# Dodecanedioic acid

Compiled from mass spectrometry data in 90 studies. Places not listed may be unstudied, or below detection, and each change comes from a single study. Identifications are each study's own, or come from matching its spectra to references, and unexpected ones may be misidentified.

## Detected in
  blood plasma (Homo sapiens) [19 studies]
  blood serum (Mus musculus) [10 studies]
  feces (Homo sapiens) [7 studies]
  blood serum (Homo sapiens) [6 studies]
  cecal contents (Mus musculus) [6 studies]
  blood plasma (Mus musculus) [5 studies]
  urine (Homo sapiens) [4 studies]
  feces (Mus musculus) [4 studies]
  feces (microbial community with Homo sapiens) [4 studies]
  liver (Mus musculus) [3 studies]
  platelets (Homo sapiens) [2 studies]
  colon (Mus musculus) [2 studies]
  spleen (Mus musculus) [2 studies]
  cecum (Mus musculus) [2 studies]
  colon contents (Mus musculus) [2 studies]
  feces (microbial community with Mus musculus) [2 studies]
  larva (Danio rerio) [1 study]
  head (Drosophila melanogaster) [1 study]
  cultured cells (Eggerthella lenta) [1 study]
  cultured cells (Fusobacterium nucleatum) [1 study]
  blood serum (Homo sapiens with Plasmodium falciparum) [1 study]
  liver (Homo sapiens) [1 study]
  fibroblasts (Homo sapiens) [1 study]
  saliva (Homo sapiens) [1 study]
  intestinal lumen (Homo sapiens) [1 study]
  stool (Homo sapiens) [1 study]
  blood (Homo sapiens) [1 study]
  thyroid (Homo sapiens) [1 study]
  CD8 CAR-T cells (Homo sapiens) [1 study]
  A375 cells (Homo sapiens) [1 study]
  A375-VR cells (Homo sapiens) [1 study]
  IMR-90 cells (Homo sapiens) [1 study]
  clear cell renal cell carcinoma (Homo sapiens) [1 study]
  kidney (Homo sapiens) [1 study]
  liver (Macaca fascicularis) [1 study]
  hepatic portal vein serum (Macaca fascicularis) [1 study]
  cecal contents (Mesocricetus auratus) [1 study]
  gut (Mus musculus) [1 study]
  feces (Mus musculus with Clostridia) [1 study]
  cecal contents (Mus musculus with Clostridioides difficile) [1 study]
  blood plasma (Mus musculus with Plasmodium chabaudi) [1 study]
  hippocampus (Mus musculus) [1 study]
  hypothalamus (Mus musculus) [1 study]
  medulla (Mus musculus) [1 study]
  midbrain (Mus musculus) [1 study]
  olfactory bulb (Mus musculus) [1 study]
  pons (Mus musculus) [1 study]
  thalamus (Mus musculus) [1 study]
  basal ganglia (Mus musculus) [1 study]
  cecum (Mus musculus with Escherichia coli) [1 study]
  cecum (Mus musculus with microbial community) [1 study]
  cecal contents (Mus musculus with Eggerthella lenta) [1 study]
  large intestine contents (Mus musculus) [1 study]
  large intestine contents (Mus musculus with Eggerthella lenta) [1 study]
  small intestine contents (Mus musculus) [1 study]
  small intestine contents (Mus musculus with Eggerthella lenta) [1 study]
  kidney (Mus musculus) [1 study]
  stomach contents (Mus musculus) [1 study]
  proximal small intestine contents (Mus musculus) [1 study]
  mid small intestine contents (Mus musculus) [1 study]
  distal small intestine contents (Mus musculus) [1 study]
  3T3-L1 cells (Mus musculus) [1 study]
  rumen fluid (Ovis aries) [1 study]
  right ventricle (Rattus norvegicus) [1 study]
  urine (Rattus norvegicus) [1 study]
  blood plasma (Rattus norvegicus) [1 study]
  blood plasma (Sorex araneus) [1 study]
  gut (microbial community with Mus musculus) [1 study]
  cecal contents (microbial community with Mus musculus) [1 study]
  stool culture (microbial community) [1 study]

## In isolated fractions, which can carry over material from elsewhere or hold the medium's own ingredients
  egg, polar extract (Apis mellifera) [1 study]

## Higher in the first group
  blood plasma of healthy adult volunteers; day 9 (after antibiotics and bowel purge) vs baseline, on enteral nutrition diet: 2.9x (n=10)
  serum of male student race walkers; immediately after race walking vs before exercise: 1.7x (n=19)
  serum of male C57BL/6 STAM-model mice at 4 weeks of age; STZ plus high-fat diet (STAM) vs control at 4 weeks of age: 1.6x (n=5)
  cecal contents of specific-pathogen-free female BALB/c mice; fiber-rich diet vs fiber-free diet: 16x (n=4)
  colon of mice; 11 Gy irradiation vs not irradiated, both after saline infusion: 3.3x (n=4)
  stool of people with primary Clostridioides difficile infection; week 4 vs week 1 after diagnosis: 1.9x (n=36)

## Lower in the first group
  blood plasma of healthy adults with overweight or obesity; low-dose glucagon infusion 4 h vs before infusion: 1.5x (n=11)
  serum of children; Plasmodium falciparum malaria vs before infection: 2x (n=99)
  caecal contents of adult male colonized germ-free C57BL/6J mice; restraint stress (collected immediately) vs naive: 3.8x (n=7)
  luminal contents of the cecum of C57BL/6 mice; amoxicillin vs vehicle: 3.2x (n=6)
  human stool samples; Crohn's disease vs non-IBD controls: 2.8x (n=56)
  human stool samples; ulcerative colitis vs non-IBD controls: 1.9x (n=56)

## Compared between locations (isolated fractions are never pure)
  Mus musculus tissue homogenate supernatant; galea vs brain, day 3 post-infection: 2x higher (n=5)